# PSMA5 – Proteasome subunit alpha type-5 in Homo sapiens [P28066] (entries 1 to 261 of 1308)

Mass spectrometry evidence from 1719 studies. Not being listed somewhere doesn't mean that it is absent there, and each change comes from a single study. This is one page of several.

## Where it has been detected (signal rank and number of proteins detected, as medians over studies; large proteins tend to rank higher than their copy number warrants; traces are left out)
* SCaBER cells — #97 of 5400 (1 study)
* bone marrow stromal stem cells — #88 of 3700 (1 study)
* HCC1937 cells — #100 of 4100 (1 study)
* 143B cells — #130 of 4500 (1 study)
* IMR-90 cells — #180 of 7500 (1 study)
* MDA-MB-415 cells — #140 of 4000 (1 study)
* A1847 cells — #150 of 4400 (1 study)
* LM3 cells — #180 of 5300 (1 study)
* lung microvascular endothelial cells — #170 of 4600 (1 study)
* SaOS-2 cells — #180 of 5400 (2 studies, 150 to 210)
* mammary epithelial and breast cancer cell lines — #160 of 4300 (1 study)
* LS1034 cells — #230 of 7900 (1 study)
* monocyte-derived mature dendritic cells — #170 of 3900 (1 study)
* mature monocyte-derived dendritic cells — #170 of 3800 (1 study)
* HGEK-16 gingival keratinocytes (Homo sapiens with Aggregatibacter aphrophilus) — #160 of 3300 (1 study)
* HGEK-16 gingival keratinocytes (Homo sapiens with Aggregatibacter actinomycetemcomitans) — #160 of 3300 (1 study)
* HMy2.C1R cells — #250 of 7700 (1 study)
* HGEK-16 gingival keratinocytes (Homo sapiens with Aggregatibacter aphrophilus with Aggregatibacter actinomycetemcomitans) — #170 of 3300 (1 study)
* monocyte-derived mature dendritic cells (Homo sapiens with Human alphaherpesvirus 1) — #180 of 3900 (1 study)
* BT-20 cells — #220 of 6000 (2 studies, 110 to 340)
* SKOV3-IP1 cells — #230 of 6300 (1 study)
* EGI-1 cells — #220 of 5800 (1 study)
* pancreatic cancer cell lines — #170 of 3500 (1 study)
* RCC4 cells — #240 of 6300 (1 study)
* stratum corneum — #130 of 1800 (2 studies, 83 to 170)
* mature monocyte-derived dendritic cells (Homo sapiens with human herpesvirus 1) — #190 of 3800 (1 study)
* A549-ACE2 cells (Homo sapiens with Severe acute respiratory syndrome-related coronavirus) — #240 of 5700 (1 study)
* MFM223 and MDA-MB-231 cells — #260 of 6900 (1 study)
* THP-1 cells (Homo sapiens with Mycobacterium marinum) — #180 of 3100 (1 study)
* HUVEC-CS cells — #250 of 5900 (1 study)
* iPSC-derived midbrain progenitor cells — #260 of 6700 (1 study)
* SQ20B cells — #180 of 3200 (1 study)
* SW1463 cells — #300 of 8600 (1 study)
* SK-MEL-2 cells — #260 of 6600 (1 study)
* skin organoid epidermis — #280 of 7100 (1 study)
* HEK293A cells — #220 of 4400 (1 study)
* seminal plasma — #92 of 780 (1 study)
* skin-derived mast cells — #210 of 4100 (1 study)
* iPSC-derived myoblasts — #250 of 5700 (1 study)
* telencephalic organoids — #260 of 5900 (1 study)
* JJN-3 cells — #310 of 8400 (1 study)
* LPS141 cells — #280 of 6600 (1 study)
* CD8+ T cell clones — #180 of 2800 (1 study)
* EBC-1 cells — #240 of 5000 (2 studies, 190 to 300)
* leukemic stem/progenitor cells — #310 of 7800 (1 study)
* lymphoma cell lines — #330 of 9100 (1 study)
* monocyte-derived mature dendritic cells (Homo sapiens with Human alphaherpesvirus 2) — #220 of 3900 (1 study)
* OVCAR-8 cells — #270 of 6000 (3 studies, 160 to 530)
* mobilized peripheral blood CD34+ cells — #320 of 8300 (1 study)
* 1321N1 cells — #370 of 11000 (1 study)
* memory T cells — #270 of 5500 (1 study)
* MUTZ-3 cells — #230 of 4200 (1 study)
* A431 cells — #280 of 6200 (4 studies, 160 to 330)
* HEK293T cells (Homo sapiens with Severe acute respiratory syndrome coronavirus 2) — #260 of 5200 (1 study)
* B-ALL cells — #160 of 1800 (1 study)
* SNU-387 cells — #290 of 6300 (2 studies, 270 to 310)
* ERα-CALUX cells — #260 of 4700 (1 study)
* BeWo b30 cells — #240 of 4000 (1 study)
* HK-2 cells — #260 of 4600 (2 studies, 210 to 300)
* THP-1 cells (Homo sapiens with Semliki Forest virus) — #260 of 4900 (1 study)
* K562 cells — #290 of 5900 (23 studies, middle half 220 to 510)
* mammary xenograft tumor (Homo sapiens with Mus musculus) — #340 of 8100 (1 study)
* SK-N-BE(2) cells — #310 of 6600 (2 studies, 140 to 480)
* SK-N-BE(2)-C cells — #260 of 4700 (1 study)
* Jurkat cells — #270 of 5000 (20 studies, middle half 180 to 420)
* thymus — #210 of 3100 (1 study)
* Huh7 xenograft tumor (Homo sapiens with Mus musculus) — #250 of 4400 (1 study)
* sperm — #190 of 2600 (9 studies, middle half 84 to 470)
* double-positive cells — #290 of 5800 (1 study)
* neurons — #290 of 5800 (1 study)
* reticulocytes — #130 of 1200 (1 study)
* MD55A3 cells — #340 of 7700 (1 study)
* SNU-475 cells — #120 of 1000 (1 study)
* stem cell-derived islets — #270 of 4700 (1 study)
* olfactory neuroepithelial cells — #210 of 2900 (1 study)
* cholangiocytes — #340 of 7500 (1 study)
* BLM cells — #350 of 7700 (1 study)
* A431/CCKBR cells — #240 of 3500 (1 study)
* OMM2.5 cells — #230 of 3400 (1 study)
* hESC-derived organoids — #340 of 7200 (1 study)
* HPB-ALL cells — #230 of 3200 (1 study)
* cultured breast cell line — #340 of 6900 (1 study)
* HGEK-16 gingival keratinocytes — #230 of 3100 (1 study)
* umbilical cord blood — #190 of 2200 (1 study)
* SW48 cells — #240 of 3400 (1 study)
* PSN1 cells — #390 of 8900 (1 study)
* HEK293 Flp-In cells — #380 of 8400 (1 study)
* Flp-In 293 cells — #360 of 7700 (1 study)
* PANC-1 and stellate cell co-culture — #200 of 2200 (1 study)
* NB4 cells — #290 of 4900 (2 studies, 180 to 400)
* NT2 cells — #330 of 6100 (2 studies, 270 to 380)
* KARPAS-45 cells — #240 of 3400 (1 study)
* HEL92.1.7 cells — #320 of 5800 (1 study)
* lentoid bodies — #400 of 8700 (1 study)
* OV81.2 cells — #360 of 7200 (1 study)
* H1688 cells — #200 of 2200 (1 study)
* Ramos cells — #290 of 4500 (5 studies, 210 to 420)
* mature monocyte-derived dendritic cells (Homo sapiens with human herpesvirus 2) — #260 of 3800 (1 study)
* GAMG cells — #360 of 7000 (2 studies, 300 to 410)
* KG-1a cells — #330 of 6000 (1 study)
* KYSE-270 cells — #390 of 8300 (1 study)
* naive T cells — #320 of 5400 (1 study)
* LX-2 cells — #370 of 7300 (2 studies, 330 to 410)
* colon cancer cells — #340 of 6100 (1 study)
* CD34+ hematopoietic stem/progenitor cells — #360 of 7000 (1 study)
* A549-ACE2 cells — #330 of 5700 (3 studies, 240 to 1100)
* intrahepatic cholangiocarcinoma cell lines — #220 of 2700 (1 study)
* MM6 cells — #340 of 5900 (1 study)
* IMR-32 cells — #250 of 3200 (1 study)
* OVCAR-3 cells — #380 of 7300 (3 studies, 250 to 1300)
* bronchial epithelial cells (Homo sapiens with Severe acute respiratory syndrome-related coronavirus) — #320 of 5400 (1 study)
* SCC61 cells — #250 of 3300 (1 study)
* frontal lobe — #240 of 3000 (1 study)
* LOUCY cells — #270 of 3600 (1 study)
* RMG-1 cells — #220 of 2500 (1 study)
* PL-21 cells — #340 of 5700 (1 study)
* Caki-2 cells — #200 of 2100 (2 studies, 120 to 290)
* Mono-Mac-6 cells — #350 of 6000 (1 study)
* lung adenocarcinoma cells — #340 of 5600 (3 studies, 320 to 780)
* A549-ACE2 cells (Homo sapiens with Severe acute respiratory syndrome coronavirus 2) — #340 of 5700 (3 studies, 230 to 1100)
* HFF-1 cells — #310 of 4700 (4 studies, 270 to 400)
* vertebra — #340 of 5700 (1 study)
* HT-1080 cells — #320 of 5000 (5 studies, 260 to 1200)
* head and neck squamous cell carcinoma tumor — #430 of 9200 (1 study)
* SK-MEL-147 cells — #400 of 8000 (1 study)
* NCI-H838 cells — #260 of 3100 (1 study)
* OCI-AML5 cells — #350 of 5900 (1 study)
* NBL-S cells — #290 of 3900 (1 study)
* LS174T cells — #320 of 4700 (2 studies, 220 to 420)
* ALL-SIL cells — #270 of 3300 (1 study)
* DAOY cells — #360 of 5900 (2 studies, 340 to 370)
* tumor interstitial fluid — #170 of 1400 (2 studies, 160 to 190)
* sweat — #140 of 920 (2 studies, 130 to 150)
* H1944 cells — #240 of 2700 (1 study)
* KG-1 cells — #360 of 6000 (1 study)
* Panc-1 cells — #340 of 5300 (9 studies, middle half 280 to 480)
* jejunal mucosa — #380 of 6400 (1 study)
* THP-1 cells — #320 of 4400 (19 studies, middle half 280 to 380)
* SUP-T1 cells — #250 of 2700 (2 studies, 190 to 300)
* jejunal enteroids — #390 of 6700 (1 study)
* SK-OV-3 cells — #280 of 3400 (6 studies, 220 to 550)
* patient-derived glioblastoma cells — #300 of 4100 (1 study)
* pluripotent stem cell-derived neurons — #300 of 4100 (1 study)
* ChiPS4 cells — #300 of 3900 (1 study)
* H460 cells — #330 of 4800 (2 studies, 210 to 450)
* HUVEC — #380 of 6000 (7 studies, 250 to 890)
* ACHN cells — #280 of 3400 (1 study)
* NLF cells — #290 of 3600 (1 study)
* SeAx cells — #290 of 3500 (1 study)
* DLD-1 cells — #300 of 3800 (9 studies, middle half 250 to 400)
* H4 neuroglioma cells — #290 of 3500 (1 study)
* U251 cells — #360 of 5400 (3 studies, 160 to 380)
* JHOC-5 cells — #410 of 6900 (2 studies, 370 to 450)
* HBEC3-KT cells — #340 of 4600 (1 study)
* SIG-M5 cells — #380 of 5800 (1 study)
* bronchial epithelial cells (Homo sapiens with Severe acute respiratory syndrome coronavirus 2) — #370 of 5400 (1 study)
* PLB-985 cells — #390 of 5900 (1 study)
* thyroid gland — #320 of 4000 (3 studies, 170 to 750)
* medulloblastoma tumor — #460 of 8300 (1 study)
* SD-1 cells — #380 of 5700 (1 study)
* UT-7 cells — #390 of 5900 (1 study)
* SET-2 cells — #390 of 5900 (1 study)
* A375 cells — #380 of 5500 (15 studies, middle half 340 to 500)
* gingival fibroblasts (Homo sapiens with Human alphaherpesvirus 1) — #370 of 5200 (1 study)
* trophectoderm stem cells — #280 of 3000 (1 study)
* SU.86.86 cells — #450 of 7900 (1 study)
* cultured cancer cells — #460 of 8300 (1 study)
* SK-BR-3 cells — #380 of 5600 (3 studies, 300 to 1900)
* activated CD4+ T cells — #300 of 3400 (1 study)
* pheochromocytoma cells — #310 of 3600 (1 study)
* Ewing sarcoma cells — #440 of 7300 (1 study)
* HL-60 cells — #350 of 4600 (6 studies, 180 to 530)
* A549 cells (Homo sapiens with Influenza A virus) — #430 of 7100 (4 studies, 330 to 1500)
* JSQ-3 cells — #300 of 3300 (1 study)
* MKN cells — #240 of 2200 (1 study)
* LUHMES cells — #360 of 4700 (2 studies, 210 to 500)
* colon goblet cells — #430 of 6800 (1 study)
* NUGC cells — #250 of 2200 (1 study)
* PNT1A cells — #380 of 5300 (1 study)
* jejunal enterocytes — #410 of 6200 (1 study)
* 2-cell embryo — #410 of 6100 (1 study)
* U-937 cells — #360 of 4900 (7 studies, 200 to 1000)
* coronary artery endothelial cells — #330 of 3900 (4 studies, 240 to 760)
* HFF-1 cells (Homo sapiens with Monkeypox virus) — #290 of 3000 (1 study)
* HCT-15 cells — #400 of 5900 (2 studies, 310 to 500)
* alveolar type 2 epithelial cells — #270 of 2600 (1 study)
* pancreatic stellate cells — #270 of 2600 (2 studies, 240 to 300)
* COR-L24 cells — #490 of 8500 (1 study)
* melanoma — #450 of 7300 (3 studies, 360 to 1600)
* SUM159PT cells — #390 of 5600 (6 studies, 200 to 1800)
* HSB-2 cells — #300 of 3300 (1 study)
* HEK293 cells — #380 of 5300 (54 studies, middle half 310 to 550)
* rectal cancer — #340 of 4000 (1 study)
* hepatic progenitor cells — #310 of 3400 (1 study)
* HEK293T cells — #370 of 4900 (49 studies, middle half 240 to 520)
* MEG-01 cells — #450 of 7300 (2 studies, 450 to 460)
* LP-1 cells — #480 of 8100 (1 study)
* MDA-MB-436 cells — #220 of 1600 (1 study)
* H1975 cells — #290 of 3000 (1 study)
* Panc 10.05 cells — #400 of 5500 (1 study)
* T-ALL cells — #370 of 4800 (2 studies, 270 to 470)
* MIA PaCa-2 cells — #380 of 5100 (13 studies, middle half 310 to 510)
* SiHa cells (Homo sapiens with Human papillomavirus type 16) — #340 of 3900 (1 study)
* tumor pericytes — #400 of 5600 (1 study)
* ileum — #320 of 3500 (1 study)
* LS180 cells — #560 of 11000 (1 study)
* medulloblastoma — #470 of 7700 (2 studies, 440 to 500)
* microglia — #460 of 7200 (1 study)
* cultured adipocytes — #420 of 6000 (1 study)
* HCT116 cells — #390 of 5100 (34 studies, middle half 310 to 560)
* red blood cells — #120 of 490 (9 studies, middle half 110 to 150)
* P12-ICHIKAWA cells — #310 of 3300 (1 study)
* PEER cells — #320 of 3400 (1 study)
* pelvis — #400 of 5400 (1 study)
* fibroblasts (Homo sapiens with human cytomegalovirus) — #440 of 6600 (1 study)
* induced pluripotent stem cells — #460 of 7000 (20 studies, middle half 400 to 640)
* Huh7 cells — #440 of 6500 (14 studies, middle half 400 to 700)
* induced regulatory T cells — #320 of 3500 (1 study)
* bone marrow — #340 of 3800 (2 studies, 290 to 390)
* cardiac endothelial cells — #500 of 8400 (1 study)
* hepatocyte-like cells — #320 of 3300 (1 study)
* cerebral organoids — #400 of 5400 (9 studies, middle half 350 to 730)
* skin dermal-epidermal junction — #170 of 920 (1 study)
* MCF7 cells — #360 of 4200 (37 studies, middle half 240 to 500)
* HMEC-1 cells — #320 of 3300 (1 study)
* CD3+ T cells — #310 of 3100 (1 study)
* lymph node perfusate — #210 of 1500 (1 study)
* EOL-1 cells — #430 of 5900 (1 study)
* cartilage chondrocytes — #310 of 3100 (1 study)
* CCRF-CEM cells — #340 of 3600 (1 study)
* LNCaP cells — #400 of 5000 (8 studies, middle half 390 to 620)
* kidney organoids — #350 of 3800 (2 studies, 260 to 440)
* MRC-5 cells (Homo sapiens with Simian adenovirus Y25 with Severe acute respiratory syndrome coronavirus 2) — #430 of 5900 (1 study)
* Caco-2 cells — #380 of 4500 (7 studies, 160 to 1100)
* N/TERT keratinocytes — #390 of 4700 (1 study)
* umbilical vein endothelial cells — #360 of 4100 (6 studies, 310 to 800)
* A549 cells (Homo sapiens with Influenza B virus) — #410 of 5300 (1 study)
* Hs 766T cells — #280 of 2400 (2 studies, 270 to 280)
* endothelial colony forming cells — #520 of 8300 (1 study)
* U2OS cells — #400 of 4800 (20 studies, middle half 320 to 550)
* MV4-11 cells — #450 of 6300 (6 studies, 110 to 540)
* MOLM-13 cells — #400 of 4800 (4 studies, 260 to 490)
* NCI-H2030 cells — #430 of 5600 (2 studies, 420 to 430)
* embryonic stem cells — #480 of 7100 (6 studies, 320 to 780)
* PC-3 cells — #440 of 5800 (10 studies, middle half 370 to 530)
* brainstem organoids — #310 of 3000 (1 study)
* articular chondrocytes — #360 of 4000 (2 studies, 360 to 370)
* Merkel cell carcinoma xenograft tumor (Homo sapiens with Mus musculus) — #600 of 11000 (1 study)
* iPSC-derived dopaminergic neurons — #540 of 8800 (1 study)
* OCI-AML2 cells — #420 of 5200 (2 studies, 410 to 430)
* BT-474 cells — #440 of 5800 (4 studies, 240 to 2100)
* neuroblastoma cells — #230 of 1600 (3 studies, 180 to 980)
* MDA-MB-468 cells — #440 of 5600 (5 studies, 310 to 1300)
* RS4;11 cells — #440 of 5800 (1 study)
* Expi293F cells — #340 of 3400 (1 study)
* ME-1 cells — #440 of 5800 (1 study)
* NCI-H1975 cells — #430 of 5500 (2 studies, 410 to 460)
* ECRF24 cells — #340 of 3300 (1 study)
* cytotrophoblast progenitor cells — #320 of 2900 (1 study)
* MOLT-16 cells — #340 of 3400 (1 study)
* SKM-1 cells — #460 of 6000 (1 study)